LOC100778071 (GFO_IDH_MocA domain-containing protein), Glycine max [I1JD96]

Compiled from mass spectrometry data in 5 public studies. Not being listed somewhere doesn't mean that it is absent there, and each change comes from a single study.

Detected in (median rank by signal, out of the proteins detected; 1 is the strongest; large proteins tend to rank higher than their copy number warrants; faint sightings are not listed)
• leaf | #1000 of 7200 (1 study)
• seed | #750 of 3500 (1 study)
• alternative protein food | #1200 of 4300 (1 study)
• root | #1600 of 5500 (1 study)
• radicle | #1900 of 3100 (1 study)